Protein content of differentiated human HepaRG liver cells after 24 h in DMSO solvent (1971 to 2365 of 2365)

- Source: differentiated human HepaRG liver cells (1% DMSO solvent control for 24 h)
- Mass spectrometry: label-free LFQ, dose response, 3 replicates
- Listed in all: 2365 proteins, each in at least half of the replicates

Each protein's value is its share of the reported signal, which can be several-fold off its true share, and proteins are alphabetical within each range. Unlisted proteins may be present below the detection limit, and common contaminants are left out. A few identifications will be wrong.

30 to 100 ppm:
- ABHD16A, Phosphatidylserine lipase ABHD16A
- ABI1, Abl interactor 1
- ACBD5, Acyl-CoA-binding domain-containing protein 5
- ACOT8, Acyl-coenzyme A thioesterase 8
- ACOX3, Peroxisomal acyl-coenzyme A oxidase 3
- ACTR10, Actin-related protein 10
- ADPRS, ADP-ribosylhydrolase ARH3
- ADSS2, Adenylosuccinate synthetase isozyme 2
- AFMID, Kynurenine formamidase
- AGFG1, Arf-GAP domain and FG repeat-containing protein 1
- AGFG2, Arf-GAP domain and FG repeat-containing protein 2
- AIP, AH receptor-interacting protein
- ALG12, Dol-P-Man:Man(7)GlcNAc(2)-PP-Dol alpha-1,6-mannosyltransferase
- ANKFY1, Rabankyrin-5
- AP3S1, AP-3 complex subunit sigma-1
- ARMC10, Armadillo repeat-containing protein 10
- ARSL, Arylsulfatase L
- ASNS, Asparagine synthetase [glutamine-hydrolyzing]
- ATG7, Ubiquitin-like modifier-activating enzyme ATG7
- ATP6V1C1, V-type proton ATPase subunit C 1
- ATP6V1D, V-type proton ATPase subunit D
- ATP6V1F, V-type proton ATPase subunit F
- ATPAF1, ATP synthase mitochondrial F1 complex assembly factor 1
- BHMT2, S-methylmethionine--homocysteine S-methyltransferase BHMT2
- BROX, BRO1 domain-containing protein BROX
- CAD, Multifunctional protein CAD
- CARD19, Caspase recruitment domain-containing protein 19
- CAVIN3, Caveolae-associated protein 3
- CCAR1, Cell division cycle and apoptosis regulator protein 1
- CCDC51, Mitochondrial potassium channel
- CCS, Copper chaperone for superoxide dismutase
- CD9, CD9 antigen
- CIAO2A, Cytosolic iron-sulfur assembly component 2A
- CKAP5, Cytoskeleton-associated protein 5
- CLPTM1L, Lipid scramblase CLPTM1L
- CMAS, N-acylneuraminate cytidylyltransferase
- COPG2, Coatomer subunit gamma-2
- COQ6, Ubiquinone biosynthesis monooxygenase COQ6, mitochondrial
- COX11, Cytochrome c oxidase assembly protein COX11, mitochondrial
- CRKL, Crk-like protein
- CROT, Peroxisomal carnitine O-octanoyltransferase
- CRYM, Ketimine reductase mu-crystallin
- CTTN, Src substrate cortactin
- CUL1, Cullin-1
- CUL2, Cullin-2
- CUL3, Cullin-3
- CUL4A, Cullin-4A
- CYP4F22, Ultra-long-chain fatty acid omega-hydroxylase
- CYP7B1, Cytochrome P450 7B1
- CYRIB, CYFIP-related Rac1 interactor B
- DCTN4, Dynactin subunit 4
- DCTPP1, dCTP pyrophosphatase 1
- DDX46, Probable ATP-dependent RNA helicase DDX46
- DGAT1, Diacylglycerol O-acyltransferase 1
- DHRS7B, Dehydrogenase/reductase SDR family member 7B
- DHX29, ATP-dependent RNA helicase DHX29
- DHX30, ATP-dependent RNA helicase DHX30
- DIAPH2, Protein diaphanous homolog 2
- DMAC2L, ATP synthase subunit s, mitochondrial
- DNAJB4, DnaJ homolog subfamily B member 4
- DNAJC13, DnaJ homolog subfamily C member 13
- DPM3, Dolichol-phosphate mannosyltransferase subunit 3
- DPP9, Dipeptidyl peptidase 9
- DSP, Desmoplakin
- EIF2B2, Translation initiation factor eIF2B subunit beta
- ELMOD2, ELMO domain-containing protein 2
- EPB41, Protein 4.1
- EPB41L2, Band 4.1-like protein 2
- ERAP1, Endoplasmic reticulum aminopeptidase 1
- ERAP2, Endoplasmic reticulum aminopeptidase 2
- ERMP1, Endoplasmic reticulum metallopeptidase 1
- EXOC2, Exocyst complex component 2
- EXOC5, Exocyst complex component 5
- FHL1, Four and a half LIM domains protein 1
- FKBP8, Peptidyl-prolyl cis-trans isomerase FKBP8
- FLII, Protein flightless-1 homolog
- FNTA, Protein farnesyltransferase/geranylgeranyltransferase type-1 subunit alpha
- FTO, Alpha-ketoglutarate-dependent dioxygenase FTO
- GBF1, Golgi-specific brefeldin A-resistance guanine nucleotide exchange factor 1
- GDA, Guanine deaminase
- GGCX, Vitamin K-dependent gamma-carboxylase
- GIT1, ARF GTPase-activating protein GIT1
- GLS2, Glutaminase liver isoform, mitochondrial
- GLTP, Glycolipid transfer protein
- GLYCTK, Glycerate kinase
- GMDS, GDP-mannose 4,6 dehydratase
- GON7, EKC/KEOPS complex subunit GON7
- GPC6, Glypican-6
- GPX1, Glutathione peroxidase 1
- GYG1, Glycogenin-1
- HSD17B2, 17-beta-hydroxysteroid dehydrogenase type 2
- HTRA2, Serine protease HTRA2, mitochondrial
- IFI16, Gamma-interferon-inducible protein 16
- IFI30, Gamma-interferon-inducible lysosomal thiol reductase
- IFT27, Intraflagellar transport protein 27 homolog
- IGF2BP3, Insulin-like growth factor 2 mRNA-binding protein 3
- IGSF8, Immunoglobulin superfamily member 8
- IPO4, Importin-4
- ISG15, Ubiquitin-like protein ISG15
- ITGA5, Integrin alpha-5
- KDELR1, ER lumen protein-retaining receptor 1
- KYNU, Kynureninase
- LARS2, Leucine--tRNA ligase, mitochondrial
- LETMD1, LETM1 domain-containing protein 1
- LMNB2, Lamin-B2
- LRBA, Lipopolysaccharide-responsive and beige-like anchor protein
- LUC7L3, Luc7-like protein 3
- LZIC, Protein LZIC
- MAP1S, Microtubule-associated protein 1S
- MAPK14, Mitogen-activated protein kinase 14
- MAPRE2, Microtubule-associated protein RP/EB family member 2
- MCM3, DNA replication licensing factor MCM3
- MCM5, DNA replication licensing factor MCM5
- ME3, NADP-dependent malic enzyme, mitochondrial
- MEAK7, MTOR-associated protein MEAK7
- MGLL, Monoglyceride lipase
- MIA3, Transport and Golgi organization protein 1 homolog
- MRPL17, Large ribosomal subunit protein bL17m
- MRPL22, Large ribosomal subunit protein uL22m
- MRPL4, Large ribosomal subunit protein uL4m
- MRPL43, Large ribosomal subunit protein mL43
- MRPL50, Large ribosomal subunit protein mL50
- MRPL51, Large ribosomal subunit protein mL51
- MRPL53, Large ribosomal subunit protein mL53
- MRPL54, Large ribosomal subunit protein mL54
- MRPS15, Small ribosomal subunit protein uS15m
- MT-ND5, NADH-ubiquinone oxidoreductase chain 5
- MTFP1, Mitochondrial fission process protein 1
- MYBBP1A, Myb-binding protein 1A
- MYO18A, Unconventional myosin-XVIIIa
- NAPG, Gamma-soluble NSF attachment protein
- NCEH1, Neutral cholesterol ester hydrolase 1
- NCKAP1, Nck-associated protein 1
- NCLN, BOS complex subunit NCLN
- NDRG3, Protein NDRG3
- NDUFB11, NADH dehydrogenase [ubiquinone] 1 beta subcomplex subunit 11, mitochondrial
- NFU1, NFU1 iron-sulfur cluster scaffold homolog, mitochondrial
- NLRX1, NLR family member X1
- NRDC, Nardilysin
- NTMT1, N-terminal Xaa-Pro-Lys N-methyltransferase 1
- NUBP2, Cytosolic Fe-S cluster assembly factor NUBP2
- NUBPL, Iron-sulfur cluster transfer protein NUBPL
- NUDCD2, NudC domain-containing protein 2
- NUDCD3, NudC domain-containing protein 3
- ODR4, Protein odr-4 homolog
- OGA, Protein O-GlcNAcase
- PALS2, Protein PALS2
- PAXX, Protein PAXX
- PCNP, PEST proteolytic signal-containing nuclear protein
- PDXP, Chronophin
- PFDN5, Prefoldin subunit 5
- PGP, Glycerol-3-phosphate phosphatase
- PGPEP1, Pyroglutamyl-peptidase 1
- PHYH, Phytanoyl-CoA dioxygenase, peroxisomal
- PICALM, Phosphatidylinositol-binding clathrin assembly protein
- PLD3, 5'-3' exonuclease PLD3
- PLS1, Plastin-1
- PML, Protein PML
- PNPLA6, Patatin-like phospholipase domain-containing protein 6
- PNPLA8, Calcium-independent phospholipase A2-gamma
- PPID, Peptidyl-prolyl cis-trans isomerase D
- PPME1, Protein phosphatase methylesterase 1
- PPOX, Protoporphyrinogen oxidase
- PPP1CA, Serine/threonine-protein phosphatase PP1-alpha catalytic subunit
- PPP1CC, Serine/threonine-protein phosphatase PP1-gamma catalytic subunit
- PPP3R1, Calcineurin subunit B type 1
- PPTC7, Protein phosphatase PTC7 homolog
- PRKAB2, 5'-AMP-activated protein kinase subunit beta-2
- PRKCA, Protein kinase C alpha type
- PRODH2, Hydroxyproline dehydrogenase
- PRPF40A, Pre-mRNA-processing factor 40 homolog A
- PRPSAP2, Phosphoribosyl pyrophosphate synthase-associated protein 2
- PSMD10, 26S proteasome non-ATPase regulatory subunit 10
- PSPH, Phosphoserine phosphatase
- PTPN1, Tyrosine-protein phosphatase non-receptor type 1
- PUDP, Pseudouridine-5'-phosphatase
- PURA, Transcriptional activator protein Pur-alpha
- PXN, Paxillin
- QNG1, Queuosine 5'-phosphate N-glycosylase/hydrolase
- RAB32, Ras-related protein Rab-32
- RAB4A, Ras-related protein Rab-4A
- RAB8B, Ras-related protein Rab-8B
- RAD50, DNA repair protein RAD50
- RBBP9, Serine hydrolase RBBP9
- RDH16, Retinol dehydrogenase 16
- RHOB, Rho-related GTP-binding protein RhoB
- RRAGA/RRAGB, Ras-related GTP-binding protein A
- RRAGC/RRAGD, Ras-related GTP-binding protein C
- RUSF1, RUS family member 1
- SAMHD1, Deoxynucleoside triphosphate triphosphohydrolase SAMHD1
- SARNP, SAP domain-containing ribonucleoprotein
- SART3, Spliceosome associated factor 3, U4/U6 recycling protein
- SCARB1, Scavenger receptor class B member 1
- SCLY, Selenocysteine lyase
- SCRN2, Secernin-2
- SEC23IP, SEC23-interacting protein
- SEH1L, Nucleoporin SEH1
- SEPHS1, Selenide, water dikinase 1
- SERPINB9/SERPINB8, Serpin B9
- SERPING1, Plasma protease C1 inhibitor
- SGTA, Small glutamine-rich tetratricopeptide repeat-containing protein alpha
- SHPK, Sedoheptulokinase
- SIRT3, NAD-dependent protein deacetylase sirtuin-3, mitochondrial
- SIRT5, NAD-dependent protein deacylase sirtuin-5, mitochondrial
- SLC25A18, Mitochondrial glutamate carrier 2
- SLC44A1, Choline transporter-like protein 1
- SNAP23, Synaptosomal-associated protein 23
- SNRNP200, U5 small nuclear ribonucleoprotein 200 kDa helicase
- SNTB1, Beta-1-syntrophin
- SNX5, Sorting nexin-5
- SORT1, Sortilin
- SPATS2L, SPATS2-like protein
- SPG7, Mitochondrial inner membrane m-AAA protease component paraplegin
- SPTLC1, Serine palmitoyltransferase 1
- SQSTM1, Sequestosome-1
- SRSF9, Serine/arginine-rich splicing factor 9
- STARD5, StAR-related lipid transfer protein 5
- STX12, Syntaxin-12
- SUOX, Sulfite oxidase, mitochondrial
- SUPV3L1, ATP-dependent RNA helicase SUPV3L1, mitochondrial
- SURF1, Surfeit locus protein 1
- TBCE, Tubulin-specific chaperone E
- TCAF1, TRPM8 channel-associated factor 1
- TCAF2, TRPM8 channel-associated factor 2
- TCERG1, Transcription elongation regulator 1
- THRAP3, Thyroid hormone receptor-associated protein 3
- TIAL1, Nucleolysin TIAR
- TIGAR, Fructose-2,6-bisphosphatase TIGAR
- TIMM21, Mitochondrial import inner membrane translocase subunit Tim21
- TIMMDC1, Complex I assembly factor TIMMDC1, mitochondrial
- TMEM214, Transmembrane protein 214
- TMOD3, Tropomodulin-3
- TNFAIP8, Tumor necrosis factor alpha-induced protein 8
- TPRKB, EKC/KEOPS complex subunit TPRKB
- TRIAP1, TP53-regulated inhibitor of apoptosis 1
- TSNAX, Translin-associated protein X
- TUBG1/TUBG2, Tubulin gamma-1 chain
- UBE2H, Ubiquitin-conjugating enzyme E2 H
- UCHL5, Ubiquitin carboxyl-terminal hydrolase isozyme L5
- UNC79, Protein unc-79 homolog
- UPF1, Regulator of nonsense transcripts 1
- UPP1, Uridine phosphorylase 1
- USP7, Ubiquitin carboxyl-terminal hydrolase 7
- UTRN, Utrophin
- VIL1, Villin-1
- VPS36, Vacuolar protein-sorting-associated protein 36
- VWA8, von Willebrand factor A domain-containing protein 8
- WASL, Actin nucleation-promoting factor WASL
- ZC3H15, Zinc finger CCCH domain-containing protein 15
- ZC3HAV1, Zinc finger CCCH-type antiviral protein 1

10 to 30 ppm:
- ABCA13, ATP-binding cassette sub-family A member 13
- ABCB7, Iron-sulfur clusters transporter ABCB7, mitochondrial
- ABCC1, Multidrug resistance-associated protein 1
- ACP2, Lysosomal acid phosphatase
- AGRN, Agrin
- AKAP12, A-kinase anchor protein 12
- ARFGAP2/ARFGAP3, ADP-ribosylation factor GTPase-activating protein 2
- ATG3, Ubiquitin-like-conjugating enzyme ATG3
- ATP2B1, Plasma membrane calcium-transporting ATPase 1
- ATPAF2, ATP synthase mitochondrial F1 complex assembly factor 2
- AZGP1, Zinc-alpha-2-glycoprotein
- BCLAF1, Bcl-2-associated transcription factor 1
- BYSL, Bystin
- C8orf82, UPF0598 protein C8orf82
- CASP6, Caspase-6
- CCDC25, Coiled-coil domain-containing protein 25
- CERT1, Ceramide transfer protein
- CKMT1A/CKMT2, Creatine kinase U-type, mitochondrial
- CPSF6, Cleavage and polyadenylation specificity factor subunit 6
- CRADD, Death domain-containing protein CRADD
- DDX23, Probable ATP-dependent RNA helicase DDX23
- DHRS1, Dehydrogenase/reductase SDR family member 1
- DIS3, Exosome complex exonuclease RRP44
- DPH5, Diphthine methyl ester synthase
- DPP4, Dipeptidyl peptidase 4
- DPYS, Dihydropyrimidinase
- DSG2, Desmoglein-2
- DTYMK, Thymidylate kinase
- DUT, Deoxyuridine 5'-triphosphate nucleotidohydrolase, mitochondrial
- DYNC1LI2, Cytoplasmic dynein 1 light intermediate chain 2
- EEFSEC, Selenocysteine-specific elongation factor
- EIF2B1, Translation initiation factor eIF2B subunit alpha
- EMC8, ER membrane protein complex subunit 8
- ENDOG, Endonuclease G, mitochondrial
- ERLIN1, Erlin-1
- EXOC1, Exocyst complex component 1
- FAM98A, Protein FAM98A
- FBL, rRNA 2'-O-methyltransferase fibrillarin
- FGGY, FGGY carbohydrate kinase domain-containing protein
- FHIP2A, FHF complex subunit HOOK interacting protein 2A
- FUBP3, Far upstream element-binding protein 3
- GNAQ, Guanine nucleotide-binding protein G(q) subunit alpha
- GRWD1, Glutamate-rich WD repeat-containing protein 1
- H1-10, Histone H1.10
- HDAC1/HDAC2, Histone deacetylase 1
- HDDC2, 5'-deoxynucleotidase HDDC2
- HGH1, Protein HGH1 homolog
- HSD3B7, 3 beta-hydroxysteroid dehydrogenase type 7
- IPO9, Importin-9
- ISCA2, Iron-sulfur cluster assembly 2 homolog, mitochondrial
- JUP, Junction plakoglobin
- KDSR, 3-ketodihydrosphingosine reductase
- KPNA1, Importin subunit alpha-5
- LRRFIP1, Leucine-rich repeat flightless-interacting protein 1
- LYN, Tyrosine-protein kinase Lyn
- MAGOH/MAGOHB, Protein mago nashi homolog
- MFN2, Mitofusin-2
- MIA2/CTAGE6/CTAGE4/…, Melanoma inhibitory activity protein 2
- MIPEP, Mitochondrial intermediate peptidase
- MMGT1, ER membrane protein complex subunit 5
- MMP24OS, Protein MMP24OS
- MRPL2, Large ribosomal subunit protein uL2m
- MRPL35, Large ribosomal subunit protein bL35m
- MRPL9, Large ribosomal subunit protein bL9m
- MRPS18C, Small ribosomal subunit protein bS18m
- MRPS25, Small ribosomal subunit protein mS25
- MRPS26, Small ribosomal subunit protein mS26
- MSH2, DNA mismatch repair protein Msh2
- MTOR, Serine/threonine-protein kinase mTOR
- NARS2, Asparaginyl-tRNA synthetase
- NEK9, Serine/threonine-protein kinase Nek9
- NINJ1, Ninjurin-1
- NSUN2, RNA cytosine C(5)-methyltransferase NSUN2
- NT5E, 5'-nucleotidase
- NUDT6, Nucleoside diphosphate-linked moiety X motif 6
- OPA3, Optic atrophy 3 protein
- OSGEP, tRNA N6-adenosine threonylcarbamoyltransferase
- PDXDC1/PDXDC2P, Pyridoxal-dependent decarboxylase domain-containing protein 1
- PEX11G, Peroxisomal membrane protein 11C
- PEX19, Peroxisomal biogenesis factor 19
- PLAA, Phospholipase A-2-activating protein
- PLOD1, Procollagen-lysine,2-oxoglutarate 5-dioxygenase 1
- PLP2, Proteolipid protein 2
- POFUT1, GDP-fucose protein O-fucosyltransferase 1
- POGLUT3, Protein O-glucosyltransferase 3
- POLR2H, DNA-directed RNA polymerases I, II, and III subunit RPABC3
- PPP6R3, Serine/threonine-protein phosphatase 6 regulatory subunit 3
- PREPL, Prolyl endopeptidase-like
- PRKAB1, 5'-AMP-activated protein kinase subunit beta-1
- PRPSAP1, Phosphoribosyl pyrophosphate synthase-associated protein 1
- PSMG3, Proteasome assembly chaperone 3
- PSMG4, Proteasome assembly chaperone 4
- PSPC1, Paraspeckle component 1
- PTGFRN, Prostaglandin F2 receptor negative regulator
- PUS1, Pseudouridylate synthase 1 homolog
- PVR, Poliovirus receptor
- PYCR2, Pyrroline-5-carboxylate reductase 2
- RAB3GAP2, Rab3 GTPase-activating protein non-catalytic subunit
- RBM14, RNA-binding protein 14
- RBX1, E3 ubiquitin-protein ligase RBX1
- RDH14, Retinol dehydrogenase 14
- RIC8A, Chaperone Ric-8A
- RIMOC1, RAB7A-interacting MON1-CCZ1 complex subunit 1
- RPS6KA3/RPS6KA6, Ribosomal protein S6 kinase alpha-3
- RSL1D1, Ribosomal L1 domain-containing protein 1
- S100A14, Protein S100-A14
- SCAMP3, Secretory carrier-associated membrane protein 3
- SEC62, Translocation protein SEC62
- SERPINE1, Plasminogen activator inhibitor 1
- SF3A1, Splicing factor 3A subunit 1
- SF3A2, Splicing factor 3A subunit 2
- SKIC2, Superkiller complex protein 2
- SLC25A15, Mitochondrial ornithine transporter 1
- SLC26A6, Solute carrier family 26 member 6
- SLC35D1, Nucleotide sugar transporter SLC35D1
- SNF8, Vacuolar-sorting protein SNF8
- SNX4, Sorting nexin-4
- SPAG9, C-Jun-amino-terminal kinase-interacting protein 4
- SRA1, Steroid receptor RNA activator 1
- SRSF11, Serine/arginine-rich splicing factor 11
- STAT6, Signal transducer and activator of transcription 6
- STAU1, Double-stranded RNA-binding protein Staufen homolog 1
- STX4, Syntaxin-4
- STX5, Syntaxin-5
- SUN2, SUN domain-containing protein 2
- TBCD, Tubulin-specific chaperone D
- TCEA1, Transcription elongation factor A protein 1
- TDRD15, Tudor domain-containing protein 15
- THOP1, Thimet oligopeptidase
- THUMPD1, THUMP domain-containing protein 1
- TIMM23/TIMM23B, Mitochondrial import inner membrane translocase subunit Tim23
- TIPRL, TIP41-like protein
- TM9SF4, Transmembrane 9 superfamily member 4
- TMEM245, Transmembrane protein 245
- TOM1L1, TOM1-like protein 1
- TSG101, Tumor susceptibility gene 101 protein
- UBE2Z, Ubiquitin-conjugating enzyme E2 Z
- USP15, Ubiquitin carboxyl-terminal hydrolase 15
- USP47, Ubiquitin carboxyl-terminal hydrolase 47
- VAC14, Protein VAC14 homolog
- VARS2, Valine--tRNA ligase, mitochondrial
- VPS26B, Vacuolar protein sorting-associated protein 26B
- WASHC4, WASH complex subunit 4
- XPO5, Exportin-5
- XPO7, Exportin-7